# Homo sapiens PCDHB9 (Protocadherin beta-9)

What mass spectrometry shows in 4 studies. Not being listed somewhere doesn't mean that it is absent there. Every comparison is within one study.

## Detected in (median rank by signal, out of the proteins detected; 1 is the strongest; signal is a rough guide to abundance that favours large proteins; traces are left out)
• KCNR cells  rank 2500 of 8700 (1 study)
• MAST109 cells  rank 2700 of 8700 (1 study)
• Mast97 cells  rank 2900 of 8700 (1 study)

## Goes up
• day 21 of neuronal differentiation vs undifferentiated iPSCs [human KOLF2.1J iPSCs differentiated into neurons in culture]: 6.9× (n=5)
• day 3 vs day 0 of neuronal induction, 2D culture [human ReNcell neural stem cells differentiated into neurons]: 2.5× (n=2)
• day 8 vs day 0 of neuronal induction, 2D culture [human ReNcell neural stem cells differentiated into neurons]: 2.2× (n=2)
• day 18 vs day 0 of neuronal induction, 2D culture [human ReNcell neural stem cells differentiated into neurons]: 2.2× (n=2)
• day 3 vs day 0 of neuronal induction, 3D culture [human ReNcell neural stem cells differentiated into neurons]: 1.6× (n=2); this study has 2 more such comparisons

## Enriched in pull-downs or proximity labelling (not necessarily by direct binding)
• surface-biotinylated capture vs control capture, normoxia [streptavidin pull-downs from human U87MG glioma cells]: quantified only in Surface normoxia (n=3)
• surface-biotinylated capture vs control capture, hypoxia [streptavidin pull-downs from human U87MG glioma cells]: quantified only in Surface hypoxia (n=3)
• endocytosed biotinylated capture vs control capture, hypoxia [streptavidin pull-downs from human U87MG glioma cells]: quantified only in Endocytosed hypoxia (n=3)